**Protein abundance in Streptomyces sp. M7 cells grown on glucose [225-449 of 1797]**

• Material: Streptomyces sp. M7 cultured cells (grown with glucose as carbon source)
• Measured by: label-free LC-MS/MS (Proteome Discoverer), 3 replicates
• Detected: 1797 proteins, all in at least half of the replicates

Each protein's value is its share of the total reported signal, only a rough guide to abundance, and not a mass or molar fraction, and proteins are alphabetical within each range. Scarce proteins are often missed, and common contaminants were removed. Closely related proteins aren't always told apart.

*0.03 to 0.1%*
Tellurium resistance protein TerD (1760.12.peg.1026); Cysteine desulfurase (EC 2.8.1.7), SufS subfamily (1760.12.peg.1078); Tellurium resistance protein TerD (1760.12.peg.1102); CobN component of cobalt chelatase involved in B12 biosynthesis (1760.12.peg.1160); Tyrosyl-tRNA synthetase (EC 6.1.1.1) (1760.12.peg.1195); TldE/PmbA family protein, Actinobacterial subgroup (1760.12.peg.1196); TldD family protein, Actinobacterial subgroup (1760.12.peg.1197); ABC transporter, ATP-binding protein (1760.12.peg.1216); NAD kinase (EC 2.7.1.23) (1760.12.peg.1233); Sporulation initiation inhibitor protein Soj (1760.12.peg.1247); Acetylornithine deacetylase/Succinyl-diaminopimelate desuccinylase and related deacylases (1760.12.peg.1360); L-cysteine:1D-myo-inosityl 2-amino-2-deoxy-alpha-D-glucopyranoside ligase MshC (1760.12.peg.1374); DNA-binding response regulator, LuxR family (1760.12.peg.1385); RNA methyltransferase (1760.12.peg.1389); Pup ligase PafA' paralog, possible component of postulated heterodimer PafA-PafA' (1760.12.peg.1394); Prokaryotic ubiquitin-like protein Pup (1760.12.peg.1395); putative ATP/GTP-binding protein (1760.12.peg.1415); putative cytochrome P450 (1760.12.peg.1416); 6-phosphofructokinase (EC 2.7.1.11) (1760.12.peg.143); Glutamine synthetase family protein in hypothetical Actinobacterial gene cluster (1760.12.peg.1430); Short-chain alcohol dehydrogenase (1760.12.peg.1432); Translation initiation factor 3 (1760.12.peg.1439); Putative amidotransferase similar to cobyric acid synthase (1760.12.peg.144); Phenylalanyl-tRNA synthetase alpha chain (EC 6.1.1.20) (1760.12.peg.1444); Phenylalanyl-tRNA synthetase beta chain (EC 6.1.1.20) (1760.12.peg.1445); proposed amino acid ligase found clustered with an amidotransferase (1760.12.peg.145).
Aminodeoxychorismate lyase (EC 4.1.3.38) (1760.12.peg.1496); Adenine phosphoribosyltransferase (EC 2.4.2.7) (1760.12.peg.1528); Chorismate synthase (EC 4.2.3.5) (1760.12.peg.1545); 3-dehydroquinate synthase (EC 4.2.3.4) (1760.12.peg.1547); Carbamoyl-phosphate synthase large chain (EC 6.3.5.5) (1760.12.peg.1558); Orotidine 5'-phosphate decarboxylase (EC 4.1.1.23) (1760.12.peg.1560); Methionyl-tRNA formyltransferase (EC 2.1.2.9) (1760.12.peg.1568); Glycerol kinase (EC 2.7.1.30) (1760.12.peg.1636); Phosphoenolpyruvate-protein phosphotransferase of PTS system (EC 2.7.3.9) (1760.12.peg.1644); PTS system, N-acetylglucosamine-specific IIA component (EC 2.7.1.69) (1760.12.peg.1645); DNA integrity scanning protein DisA (1760.12.peg.1685); Phosphoribosylformylglycinamidine synthase, glutamine amidotransferase subunit (EC 6.3.5.3) (1760.12.peg.1716); Phosphoribosylformylglycinamidine synthase, synthetase subunit (EC 6.3.5.3) (1760.12.peg.1717); Leucine dehydrogenase (EC 1.4.1.9) (1760.12.peg.1724); Universal stress protein family (1760.12.peg.1791); Formaldehyde dehydrogenase MscR, NAD/mycothiol-dependent (EC 1.2.1.66) / S-nitrosomycothiol reductase MscR (1760.12.peg.1833); Universal stress protein family (1760.12.peg.1956); Putative two-component system response regulator (1760.12.peg.1958); PF00070 family, FAD-dependent NAD(P)-disulphide oxidoreductase (1760.12.peg.1965); hypothetical protein (1760.12.peg.1977); S-adenosylmethionine-dependent methyltransferase (1760.12.peg.2221); Cystathionine gamma-lyase (EC 4.4.1.1) (1760.12.peg.2337); Histone acetyltransferase HPA2 and related acetyltransferases (1760.12.peg.2340); Single-stranded DNA-binding protein (1760.12.peg.2351); tRNA-dependent lipid II--amino acid ligase (1760.12.peg.2354); Thioredoxin (1760.12.peg.2370).
Peptidyl-prolyl cis-trans isomerase (EC 5.2.1.8) (1760.12.peg.2398); Branched-chain alpha-keto acid dehydrogenase, E1 component, beta subunit (EC 1.2.4.4) (1760.12.peg.2427); Quinone oxidoreductase (EC 1.6.5.5) (1760.12.peg.2434); FIG01121229: hypothetical protein (1760.12.peg.2446); Xanthine-guanine phosphoribosyltransferase (EC 2.4.2.22) (1760.12.peg.2503); Deoxycytidine triphosphate deaminase (EC 3.5.4.13) (1760.12.peg.2504); ClpB protein (1760.12.peg.2555); putative membrane protein (1760.12.peg.2563); Adenylosuccinate synthetase (EC 6.3.4.4) (1760.12.peg.2581); FIG137598: hypothetical protein (1760.12.peg.2639); Anti-sigma F factor antagonist (spoIIAA-2) (1760.12.peg.2665); Cell division protein FtsH (EC 3.4.24.-) (1760.12.peg.2709); Sulfate adenylyltransferase subunit 1 (EC 2.7.7.4) (1760.12.peg.2825); decarboxylase (1760.12.peg.284); Malto-oligosyltrehalose trehalohydrolase (EC 3.2.1.141) (1760.12.peg.2853); 1-deoxy-D-xylulose 5-phosphate synthase (EC 2.2.1.7) (1760.12.peg.2930); Argininosuccinate synthase (EC 6.3.4.5) (1760.12.peg.2945); Ornithine carbamoyltransferase (EC 2.1.3.3) (1760.12.peg.2962); hypothetical protein (1760.12.peg.3000); Ferrochelatase, protoheme ferro-lyase (EC 4.99.1.1) (1760.12.peg.3045); putative proteinase (1760.12.peg.3066); Topoisomerase IV subunit A (EC 5.99.1.-) (1760.12.peg.3068); putative DNA-binding protein (1760.12.peg.3118); Formyltetrahydrofolate deformylase (EC 3.5.1.10) (1760.12.peg.3182); Citrate synthase (si) (EC 2.3.3.1) (1760.12.peg.3197); probable exported protease (1760.12.peg.3214).
aldo/keto reductase (1760.12.peg.3221); Menaquinone via futalosine step 4 (1760.12.peg.3236); putative guanyltransferase (1760.12.peg.3303); Cysteinyl-tRNA synthetase (EC 6.1.1.16) (1760.12.peg.3307); FIG01121059: hypothetical protein (1760.12.peg.3330); putative protease (1760.12.peg.3363); Biotin carboxylase of acetyl-CoA carboxylase (EC 6.3.4.14) / Biotin carboxyl carrier protein of acetyl-CoA carboxylase (1760.12.peg.3402); Dihydrolipoamide dehydrogenase (EC 1.8.1.4) (1760.12.peg.3405); DNA polymerase I (EC 2.7.7.7) (1760.12.peg.3410); Membrane alanine aminopeptidase N (EC 3.4.11.2) (1760.12.peg.3427); Trypsin-like protease precursor (EC 3.4.21.-) (1760.12.peg.3431); Glutamate synthase (1760.12.peg.3447); Xylulose kinase (EC 2.7.1.17) (1760.12.peg.3492); FIG01129398: hypothetical protein (1760.12.peg.3561); FIG01132952: hypothetical protein (1760.12.peg.3562); Translation elongation factor LepA (1760.12.peg.3610); glycosyl transferase, family 2 (1760.12.peg.3642); 2-C-methyl-D-erythritol 4-phosphate cytidylyltransferase (EC 2.7.7.60) (1760.12.peg.3644); Cytoplasmic axial filament protein CafA and Ribonuclease G (EC 3.1.4.-) (1760.12.peg.3652); Dihydrofolate synthase (EC 6.3.2.12) / Folylpolyglutamate synthase (EC 6.3.2.17) (1760.12.peg.3668); ATP-dependent Clp protease ATP-binding subunit ClpX (1760.12.peg.3672); Enhanced intracellular survival protein (1760.12.peg.3684); Ribose 5-phosphate isomerase B (EC 5.3.1.6) (1760.12.peg.3686); putative lipoprotein (1760.12.peg.3715); Methylmalonate-semialdehyde dehydrogenase [inositol] (EC 1.2.1.27) (1760.12.peg.372); NAD(P)HX epimerase / NAD(P)HX dehydratase (1760.12.peg.3878).
Phosphoglucosamine mutase (EC 5.4.2.10) (1760.12.peg.3884); Adenylate kinase (EC 2.7.4.3) (1760.12.peg.3903); SSU ribosomal protein S8p (S15Ae) (1760.12.peg.3910); LSU ribosomal protein L5p (L11e) (1760.12.peg.3913); SSU ribosomal protein S3p (S3e) (1760.12.peg.3919); LSU ribosomal protein L11p (L12e) (1760.12.peg.3943); Transcription antitermination protein NusG (1760.12.peg.3944); Acyl dehydratase (1760.12.peg.3954); Cytosine deaminase (EC 3.5.4.1) (1760.12.peg.3958); YajQ cyclic-di-GMP-binding protein (1760.12.peg.3960); 2-oxoglutarate oxidoreductase, alpha subunit (EC 1.2.7.3) (1760.12.peg.3979); 2-oxoglutarate oxidoreductase, beta subunit (EC 1.2.7.3) (1760.12.peg.3980); 1760.12.peg.3992; NADH-ubiquinone oxidoreductase chain G (EC 1.6.5.3) (1760.12.peg.4005); NADH-ubiquinone oxidoreductase chain F (EC 1.6.5.3) (1760.12.peg.4006); NADH-ubiquinone oxidoreductase chain D (EC 1.6.5.3) (1760.12.peg.4008); AsnC-family transcriptional regulator (1760.12.peg.4045); putative secreted protein (1760.12.peg.4059); Glutamate-1-semialdehyde aminotransferase (EC 5.4.3.8) (1760.12.peg.4061); two-component system response regulator (1760.12.peg.4065); Arginyl-tRNA synthetase (EC 6.1.1.19) (1760.12.peg.4081); putative short chain oxidoreductase (1760.12.peg.41); 5'-methylthioadenosine phosphorylase (EC 2.4.2.28) (1760.12.peg.4114); UTP--glucose-1-phosphate uridylyltransferase (EC 2.7.7.9) (1760.12.peg.4120); ABC transporter ATP-binding protein (1760.12.peg.419); LSU ribosomal protein L25p (1760.12.peg.4196).
Urocanate hydratase (EC 4.2.1.49) (1760.12.peg.4251); Anti-sigma F factor antagonist (spoIIAA-2) (1760.12.peg.4257); Phosphoribosylaminoimidazole carboxylase catalytic subunit (EC 4.1.1.21) (1760.12.peg.4269); Putative regulator of the mannose operon, ManO (1760.12.peg.4301); DNA-binding response regulator mtrA (1760.12.peg.4316); Peptide chain release factor 2 (1760.12.peg.4351); FAD-linked oxidoreductase family (1760.12.peg.4366); 2-polyprenyl-6-methoxyphenol hydroxylase and related FAD-dependent oxidoreductases (1760.12.peg.4368); FIG01123188: hypothetical protein (1760.12.peg.4408); Glutamine synthetase type I (EC 6.3.1.2) (1760.12.peg.4532); putative Adenosine kinase (EC 2.7.1.20) (1760.12.peg.4614); Indole-3-glycerol phosphate synthase (EC 4.1.1.48) (1760.12.peg.4627); Imidazoleglycerol-phosphate dehydratase (EC 4.2.1.19) (1760.12.peg.4639); Membrane alanine aminopeptidase N (EC 3.4.11.2) (1760.12.peg.465); 3-oxoacyl-[acyl-carrier protein] reductase (EC 1.1.1.100) (1760.12.peg.4659); Isoleucyl-tRNA synthetase (EC 6.1.1.5) (1760.12.peg.4666); UDP-N-acetylmuramoylalanyl-D-glutamate--L,L-2,6-diaminopimelate ligase (1760.12.peg.4679); Thiazole biosynthesis protein ThiG (1760.12.peg.4704); FIG01121307: hypothetical protein (1760.12.peg.4724); Transcriptional regulator, AsnC family (1760.12.peg.4735); Glycogen phosphorylase (EC 2.4.1.1) (1760.12.peg.4800); Enoyl-CoA hydratase (EC 4.2.1.17) (1760.12.peg.4817); 1760.12.peg.4819; Aspartyl-tRNA(Asn) amidotransferase subunit B (EC 6.3.5.6) @ Glutamyl-tRNA(Gln) amidotransferase subunit B (EC 6.3.5.7) (1760.12.peg.4851); Acetolactate synthase small subunit (EC 2.2.1.6) (1760.12.peg.4867); Branched-chain amino acid aminotransferase (EC 2.6.1.42) (1760.12.peg.4879).
Putative ATP/GTP-binding protein (1760.12.peg.4894); Roadblock/LC7 domain (1760.12.peg.4896); Putative ATP/GTP-binding protein (1760.12.peg.4899); Roadblock/LC7 domain, from non-motile bacteria such as Streptomyces (1760.12.peg.4901); Glutamyl-tRNA synthetase (EC 6.1.1.17) @ Glutamyl-tRNA(Gln) synthetase (EC 6.1.1.24) (1760.12.peg.4906); 3-isopropylmalate dehydratase large subunit (EC 4.2.1.33) (1760.12.peg.4912); 3-isopropylmalate dehydratase small subunit (EC 4.2.1.33) (1760.12.peg.4913); Xanthine dehydrogenase, molybdenum binding subunit (EC 1.17.1.4) (1760.12.peg.496); Ribosome recycling factor (1760.12.peg.4979); DNA-binding protein (1760.12.peg.4996); Ribosomal RNA large subunit methyltransferase N (EC 2.1.1.-) (1760.12.peg.4998); 4-aminobutyraldehyde dehydrogenase (EC 1.2.1.19) (1760.12.peg.5010); Adenosine deaminase (EC 3.5.4.4) (1760.12.peg.5018); Gamma-aminobutyrate:alpha-ketoglutarate aminotransferase (EC 2.6.1.19) (1760.12.peg.5029); aldehyde dehydrogenase family protein (1760.12.peg.5032); 1-deoxy-D-xylulose 5-phosphate reductoisomerase (EC 1.1.1.267) (1760.12.peg.5034); UDP-N-acetylglucosamine 1-carboxyvinyltransferase (EC 2.5.1.7) (1760.12.peg.505); Riboflavin kinase (EC 2.7.1.26) / FMN adenylyltransferase (EC 2.7.7.2) (1760.12.peg.5059); hypothetical protein (1760.12.peg.5065); hypothetical protein (1760.12.peg.5097); Thymidylate synthase thyX (EC 2.1.1.-) (1760.12.peg.5110); Zn-dependent hydrolase, RNA-metabolising, CPSF 100 kDa analog (1760.12.peg.5112); Carbonic anhydrase (EC 4.2.1.1) (1760.12.peg.5329); Protein acetyltransferase (1760.12.peg.5530); S-adenosyl methyltransferase (1760.12.peg.5560); cold shock protein (1760.12.peg.5623).
Thioredoxin reductase (EC 1.8.1.9) (1760.12.peg.5800); Aspartate aminotransferase (EC 2.6.1.1) (1760.12.peg.583); Putative translation initiation inhibitor, yjgF family (1760.12.peg.590); L-malyl-CoA/beta-methylmalyl-CoA lyase (EC 4.1.3.-), actinobacterial type (1760.12.peg.5926); polyketide cylcases/dehydrases (1760.12.peg.5936); Chaperone protein DnaK (1760.12.peg.5985); oxidoreductase of aldo/keto reductase family, subgroup 1 (1760.12.peg.5997); 1760.12.peg.6052; Phosphotransferase enzyme family (1760.12.peg.6238); Fumarate hydratase class I, aerobic (EC 4.2.1.2) (1760.12.peg.633); Polyphosphate glucokinase (EC 2.7.1.63) (1760.12.peg.642); putative secreted protein (1760.12.peg.6450); GTP-binding protein TypA/BipA (1760.12.peg.666); Dihydrofolate reductase (EC 1.5.1.3) (1760.12.peg.6773); adenosylmethionine-dependent methyltransferases (1760.12.peg.6867); argininosuccinate lyase (1760.12.peg.6872); Universal stress protein family (1760.12.peg.6909); Alcohol dehydrogenase (EC 1.1.1.1) (1760.12.peg.6912); Pyruvate,phosphate dikinase (EC 2.7.9.1) (1760.12.peg.6915); Universal stress protein family (1760.12.peg.6916); putative integral membrane protein SCJ12.13c (1760.12.peg.6924); DNA recombination-mediator protein A (1760.12.peg.698); Ribonucleotide reductase of class II (coenzyme B12-dependent) (EC 1.17.4.1) (1760.12.peg.7059); Mrp protein homolog (1760.12.peg.710); FIG01126949: hypothetical protein (1760.12.peg.725); Succinyl-CoA synthetase, alpha subunit-related enzymes (1760.12.peg.74).
NADH pyrophosphatase (EC 3.6.1.22) (1760.12.peg.748); DUF124 domain-containing protein (1760.12.peg.758); 5-Enolpyruvylshikimate-3-phosphate synthase (EC 2.5.1.19) (1760.12.peg.778); FIG01121484: hypothetical protein (1760.12.peg.8); Serine-protein kinase RsbW (EC 2.7.11.1) (1760.12.peg.807); putative arginine/ornithine binding protein (1760.12.peg.827); putative dehydrogenase (1760.12.peg.829); putative oxygenase subunit (1760.12.peg.849); FIG01134137: hypothetical protein (1760.12.peg.866); hypothetical protein (1760.12.peg.879); Diaminopimelate decarboxylase (EC 4.1.1.20) (1760.12.peg.892); Homoserine dehydrogenase (EC 1.1.1.3) (1760.12.peg.893); ATP synthase C chain (EC 3.6.3.14) (1760.12.peg.909); 3-hydroxybutyryl-CoA dehydrogenase (EC 1.1.1.157) (1760.12.peg.925); 3-ketoacyl-CoA thiolase (EC 2.3.1.16) @ Acetyl-CoA acetyltransferase (EC 2.3.1.9) (1760.12.peg.972); Methylmalonyl-CoA epimerase (EC 5.1.99.1) (1760.12.peg.973); putative cellulose-binding protein (1760.12.peg.975).